Ppp1r12b Protein phosphatase 1 regulatory subunit 12B in Mus musculus

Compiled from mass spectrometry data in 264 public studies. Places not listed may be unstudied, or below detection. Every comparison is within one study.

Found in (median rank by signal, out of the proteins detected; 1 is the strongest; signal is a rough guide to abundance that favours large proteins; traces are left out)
- diaphragm	#270 of 6100 (1 study)
- intestinal smooth muscle	#110 of 960 (1 study)
- muscle-tendon junction	#320 of 3400 (1 study)
- thoracic aorta	#360 of 4400 (2 studies, 330 to 390)
- large intestine	#520 of 7300 (1 study)
- superior mesenteric artery	#360 of 2400 (1 study)
- flexor digitorum brevis muscle	#310 of 1700 (1 study)
- aortic root	#390 of 2400 (1 study)
- aorta	#500 of 4000 (4 studies, 330 to 720)
- circle of Willis	#540 of 4000 (1 study)
- heart left ventricle	#480 of 2900 (7 studies, 180 to 1200)
- left ventricle	#660 of 4700 (6 studies, 390 to 1100)
- right ventricle	#680 of 4800 (4 studies, 510 to 1000)
- tendon	#600 of 3600 (1 study)
- small mesenteric artery	#330 of 1100 (1 study)
- intestine	#940 of 7600 (3 studies, 700 to 2000)
- stomach	#980 of 7700 (3 studies, 670 to 1400)
- soleus muscle	#660 of 3500 (8 studies, middle half 470 to 800)
- intestinal villus	#370 of 1000 (1 study)
- middle cerebral artery	#380 of 1100 (1 study)
- seminal vesicle	#280 of 560 (1 study)
- left atrium	#870 of 5300 (2 studies, 840 to 900)
- right atrium	#900 of 5500 (2 studies, 860 to 930)
- heart	#760 of 3600 (33 studies, middle half 420 to 970)
- skeletal muscle fibers	#490 of 1500 (3 studies, 360 to 600)
- muscle	#780 of 3500 (2 studies, 310 to 1300)
- cecum	#870 of 4200 (1 study)
- extensor digitorum longus muscle	#840 of 3400 (2 studies, 330 to 1400)
- cardiomyocytes	#1200 of 5800 (2 studies, 320 to 2000)
- aortic arch	#710 of 1900 (2 studies, 240 to 1200)
- skeletal muscle	#940 of 3200 (14 studies, middle half 710 to 1100)
- heart infarct border zone	#890 of 2900 (1 study)
- ileum (Mus musculus with Schistosoma mansoni)	#580 of 1100 (1 study)
- hepatoma cells	#1700 of 8600 (1 study)
- small intestine	#1400 of 6000 (2 studies, 1200 to 1700)
- quadriceps muscle	#1000 of 3100 (3 studies, 300 to 1200)
- colon	#1100 of 3300 (12 studies, middle half 860 to 1300)
- jejunum	#1500 of 5400 (3 studies, 1100 to 2700)
- gastrocnemius muscle	#1200 of 3100 (6 studies, 930 to 1700)
- triceps brachii muscle	#1000 of 2000 (1 study)
- colon (Mus musculus with Citrobacter rodentium)	#1600 of 4700 (1 study)
- sciatic nerve	#2000 of 6400 (5 studies, 1500 to 2800)
- rectus femoris muscle	#1400 of 2700 (1 study)
- sublingual gland	#1700 of 3900 (1 study)
- prefrontal cortex	#2000 of 5600 (4 studies, 1900 to 3100)
- prostate	#1500 of 3100 (2 studies, 1400 to 1600)
- lung	#2100 of 5800 (17 studies, middle half 1600 to 2600)
- NIH-3T3 cells	#2200 of 6200 (2 studies, 160 to 4200)
- tibialis anterior muscle	#1200 of 2000 (3 studies, 1100 to 1500)
- cortico-hippocampal neurons	#1700 of 3800 (1 study)
- forepaw	#1200 of 1800 (1 study)
- olfactory bulb	#2100 of 5200 (2 studies, 1400 to 2700)
- lung fibroblasts	#2600 of 7100 (1 study)
- cerebral cortex	#2600 of 6700 (6 studies, 2100 to 4500)
- skin fibroblasts	#2400 of 5400 (1 study)
- cardiac outflow tract	#2600 of 6200 (1 study)
- epididymal white adipose tissue	#2300 of 4800 (3 studies, 1500 to 4000)
- submandibular gland	#2100 of 3900 (1 study)
- ileum	#2000 of 3600 (2 studies, 600 to 3500)
- striatum	#2800 of 6500 (5 studies, 1400 to 3500)
- gonadal adipose tissue	#2800 of 6400 (1 study)
- spermatocytes	#2900 of 7000 (1 study)
- thalamus	#3300 of 8800 (1 study)
- distal colon	#2700 of 6000 (1 study)
- ovary	#2900 of 6900 (2 studies, 2800 to 3100)
- cortical neurons	#3000 of 6900 (3 studies, 1100 to 4200)
- hippocampus	#2800 of 5800 (11 studies, middle half 2500 to 3700)
- glomeruli	#3600 of 9700 (1 study)
- bone marrow	#2900 of 6200 (1 study)
- cortex	#2400 of 4200 (1 study)
- subcutaneous white adipose tissue	#3100 of 7100 (2 studies, 2600 to 3600)
- brain endothelial cells	#2800 of 5500 (3 studies, 2100 to 4200)
- proximal colon	#3000 of 5900 (1 study)
- brain	#3200 of 6600 (21 studies, middle half 2600 to 3900)
- cortical neurons (Mus musculus with West Nile virus)	#2700 of 4800 (1 study)
- pericytes	#2800 of 5000 (1 study)
- alveolar macrophages	#2500 of 4000 (1 study)
- spleen	#3600 of 8100 (7 studies, 1700 to 4200)
- BV-2 cells	#3400 of 7100 (2 studies, 2000 to 4900)
- visceral adipose tissue	#3300 of 6300 (2 studies, 1600 to 4900)
- dorsal root ganglion	#3900 of 8800 (2 studies, 3800 to 4000)
- kidney glomerulus	#4000 of 8800 (1 study)
- paw skin	#3600 of 6900 (2 studies, 3300 to 3900)
- calvarial osteoblasts	#3000 of 4800 (1 study)
- brown adipose tissue	#3200 of 5400 (4 studies, 1600 to 4900)
- kidney	#3600 of 6300 (8 studies, middle half 3400 to 4000)
- subcutaneous adipose tissue	#3600 of 6200 (2 studies, 2400 to 4800)
- cerebellum	#3800 of 6700 (4 studies, 1800 to 4600)
- liver	#4000 of 7200 (9 studies, middle half 3600 to 4800)
- testis	#4400 of 8500 (4 studies, 3900 to 5300)
- lung tumor	#3300 of 5000 (2 studies, 2800 to 3900)
- primary neurons	#4500 of 9200 (1 study)
- pancreas	#4200 of 7900 (1 study)
- embryonic fibroblasts	#4000 of 6900 (5 studies, 3000 to 4600)
- splenic red pulp macrophages	#4000 of 6400 (1 study)
- forebrain	#4300 of 7600 (1 study)
- podocytes	#4300 of 7400 (1 study)
- hypothalamus	#4100 of 6300 (3 studies, 3300 to 4300)
- RAW264.7 cells	#4100 of 6200 (1 study)
- mini-oocytes	#4100 of 6000 (1 study)
- cultured microglia	#4500 of 7000 (1 study)
- Hepa 1-6 cells	#4700 of 7800 (1 study)
- hippocampal neurons	#4700 of 7300 (2 studies, 4200 to 5300)
- round spermatids	#4600 of 7000 (1 study)
- ML-1 cells	#4600 of 7000 (1 study)
- mammary xenograft tumor (Homo sapiens with Mus musculus)	#5500 of 8100 (1 study)
- fibroblasts	#5500 of 7900 (1 study)
- MIN6 cells	#5600 of 8300 (1 study)

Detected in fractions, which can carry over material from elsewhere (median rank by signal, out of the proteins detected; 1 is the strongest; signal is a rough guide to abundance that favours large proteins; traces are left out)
- heart, membranes	#330 of 4900 (1 study)
- heart left ventricle, soluble fraction	#350 of 3800 (1 study)
- gastrocnemius muscle, soluble fraction	#570 of 4300 (1 study)
- striatum, synaptosomes	#1400 of 7800 (1 study)
- lung, nuclear extract	#2000 of 7400 (1 study)
- cerebral cortex, synaptoneurosomes	#2300 of 8600 (1 study)

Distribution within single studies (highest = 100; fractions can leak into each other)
- intestinal smooth muscle 100, intestinal villus 21, intestinal crypt (Paneth cell-enriched) 8
- skeletal muscle 100, muscle-tendon junction 81, tendon 34
- brain 100, kidney 53, liver 38
- large intestine 100, heart 76, stomach 74, skeletal muscle 43, down to liver 6
- sciatic nerve 100, paw skin 37, dorsal root ganglion 32, dorsal spinal cord 16
- fractions of 4T1 cells: large extracellular vesicles 100, blebbisomes 90, 2800 g pellet 87, motile vesicles 75, down to small extracellular vesicles 30

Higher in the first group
- FACS-sorted blood progenitor cells from mice; GATA-2 -77 enhancer mutant vs wild type: 1.8-fold (n=3)
- bone marrow-derived macrophages differentiated in vitro with M-CSF from C57BL/6J mice; LPS plus dexamethasone vs LPS alone (24 h): 2.6-fold (n=4)
- colon of adult C57BL/6 mice; DSS-induced colitis vs healthy control: 1.5-fold (n=2)
- NP-40 soluble fraction of left ventricles of 14-17 week old mice; Rbm20 P635L knock-in vs wild type: 1.5-fold (n=6)
- NP-40 soluble fraction of left ventricles of 14-17 week old mice; Rbm20 R636Q knock-in vs wild type: 1.5-fold (n=6)
- liver of mice; CDAHFD vs regular chow: 1.9-fold (n=6)
- livers of adult female mice after 24 h fasting; hepatocyte Tsc1 knockout with RagA GTP vs wild type: 1.4-fold (n=4)
- allograft tumors of mouse melanoma cells grown in C57BL/6 mice; Ndufs4 knockout vs non-targeting control: 1.3-fold (n=4)
- pancreatic islets of female mice; beta-cell Vps41 knockout vs floxed control: 2.6-fold (n=3)
- preosteoclasts derived from mouse bone marrow cells cultured with M-CSF; RANKL vs no RANKL, both with M-CSF and arginine: quantified only in RANKL + Arg (n=4)
- RAW264.7-Dox-Cas9 mouse macrophage cells with Cas9 induced by doxycycline; Psmb7 knockout vs ROSA control knockout, untreated: 1.8-fold (n=3)
- RAW264.7-Dox-Cas9 mouse macrophage cells with Cas9 induced by doxycycline; Psmb7 knockout vs ROSA control knockout, both stimulated with LPS: 1.7-fold (n=3)
- sorted male germ cells from mouse testis; round spermatids vs late diplotene spermatocytes: 2.8-fold (n=3)
- spleen of C57BL/6J mice; 4 weeks vs 1 week of age: 2.2-fold (n=10)

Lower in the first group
- aorta arch of adult male Ldlr-/- mice; high-fat diet vs normal chow diet: 1.8-fold (n=5)
- whole aorta of Srf-floxed mice treated with tamoxifen; smooth muscle Srf knockout vs Cre-negative control: 1.6-fold (n=6)
- aortic arch of 10-week-old mice (formalin-fixed, paraffin-embedded); LmnaG609G/G609G progeria (Mmp13+/+) vs wild type: 1.7-fold (n=5)
- ultrapure mitochondria isolated from hearts of 17-week-old mice; Ssbp1 knockout vs control: 2.1-fold (n=5)
- heart tissue of mice; heterozygous Chchd10 mutant knock-in vs wild type: 1.3-fold (n=4)
- mouse Hepa1-6 hepatoma cells; 6-AN/Cys@ZIF-8 (24 h) vs untreated: 1.6-fold (n=4)
- mouse embryonic fibroblast (MEF) cells; osmotic stress (sucrose 450 mosm/L, 24 h) vs control medium, both mock transfected: 1.9-fold (n=5)
- mouse embryonic fibroblast (MEF) cells; osmotic stress (sucrose 450 mosm/L, 24 h) vs control medium, both Bpgm knockdown: 2.4-fold (n=5)
- oocytes isolated from mouse ovaries; postnatal day 5 vs day 2: 2.5-fold (n=6)
- phagosomes isolated from RAW264.7 mouse macrophages; IFN-γ activation vs resting: 5-fold (n=3)
- RAW264.7-Dox-Cas9 mouse macrophage cells with Cas9 induced by doxycycline; LPS vs untreated, in ROSA control knockout cells: 1.6-fold (n=3)
- tibialis anterior skeletal muscle of adult mice; p300/CBP double knockout (day 5) vs wild type: 1.7-fold (n=3)
- sorted male germ cells from mouse testis; early diplotene vs late pachytene spermatocytes: 4-fold (n=3)
- superior mesenteric artery of 14-week-old mice; smooth muscle-specific LRP1 knockout vs wild type: 1.8-fold (n=4)

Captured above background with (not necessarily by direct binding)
- microcystin-LR bead pull-downs from mouse embryonic fibroblasts; microcystin-LR beads vs empty beads, double knockout cells: 7.1-fold (n=3)
- immunoprecipitates from RIPA1-buffer extracts of sarcolemma-enriched membranes of mouse gastrocnemius muscle; anti-gamma-sarcoglycan IP vs non-specific IgG IP, in Sgcg-null muscle: quantified only in Sgcg-null anti-Sgcg (n=3)

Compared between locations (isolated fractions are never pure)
- extracellular vesicles from mouse 4T1 breast cancer cells; MoVes vs small EVs: 2.7-fold higher (n=3)
- extracellular vesicles from mouse 4T1 breast cancer cells; MoVes vs large EVs: 1.5-fold lower (n=3)
- Mus musculus; dorsal spinal cord vs dorsal root ganglia: 1.9-fold lower (n=6)
- laser-capture microdissected regions of mouse small intestine; crypt region (Paneth cell-enriched) vs smooth muscle: 12-fold lower (n=3)
- Mus musculus; kidney vs brain: 1.9-fold lower (n=2)
- Mus musculus; liver vs brain: 2.7-fold lower (n=2)
- Mus musculus nuclear extract; lung vs liver, ZT10: 12-fold higher (n=3)
- Mus musculus; epithelial cell-enriched fraction vs whole jejunum tissue: 7.1-fold lower (n=9)
- soleus muscle of mice, dissected into parts; tendon vs central muscle: 2.8-fold lower (n=4)
- soleus muscle of mice, dissected into parts; tendon vs muscle-tendon junction: 2.5-fold lower (n=4)

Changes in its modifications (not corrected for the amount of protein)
- S29 phosphorylation (Q8BG95): hearts of 15-week-old male FVB mice; ErbB2 knock-in with ERRα knockout vs wild type: 2-fold higher (n=5)
- S420 phosphorylation (Q8BG95): muscle bundles of mice; compound 258 (2 h) vs vehicle (2 h): 5.8-fold higher (n=5)
- S420 phosphorylation (Q8BG95): muscle bundles of mice; compound 258 (30 min) vs vehicle (30 min): 7.5-fold higher (n=5)
- S472 phosphorylation (Q8BG95): cultured hippocampal neurons from mouse embryos (DIV21); high KCl (56 mM, 5 min) vs low KCl (5.6 mM, 5 min): 1.5-fold lower (n=4)
- S502 phosphorylation (Q8BG95): muscle bundles of mice; compound 258 (2 h) vs vehicle (2 h): 3.8-fold higher (n=5)
- S502 phosphorylation (Q8BG95): muscle bundles of mice; compound 258 (30 min) vs vehicle (30 min): 5.8-fold higher (n=5)
- S503 phosphorylation (Q8BG95): muscle bundles of mice; compound 258 (30 min) vs vehicle (30 min): 6-fold higher (n=5)
- S833 phosphorylation (Q8BG95): embryonic hearts of E13.5 mice; Dp1Tyb (three Dyrk1a copies) vs Dp1Tyb with Dyrk1a reduced to two copies: 1.5-fold higher (n=5)
- S849 phosphorylation (Q8BG95): quiescent primary lung fibroblasts from mice, grown to confluence in culture; 32 °C vs 37 °C, both in 350 mOsm/l medium: 1.9-fold lower (n=2)
- S941 phosphorylation (Q8BG95): muscle bundles of mice; compound 258 (30 min) vs vehicle (30 min): 2.2-fold higher (n=5)
- T31 phosphorylation (Q8BG95): hippocampus of adult male C57BL/6N mice; pilocarpine-induced status epilepticus vs mock treatment, both 4 h after, diazepam given to both: 1.3-fold lower (n=4)
- T836 phosphorylation (Q8BG95): embryonic hearts of E13.5 mice; Dp1Tyb (three Dyrk1a copies) vs Dp1Tyb with Dyrk1a reduced to two copies: 1.8-fold higher (n=5)
- Y712 phosphotyrosine (Q8BG95): mouse NMuMG mammary epithelial cells stably expressing the indicated construct; Fgfr2 lacking exon 18 vs full-length Fgfr2: 4.7-fold lower (n=3)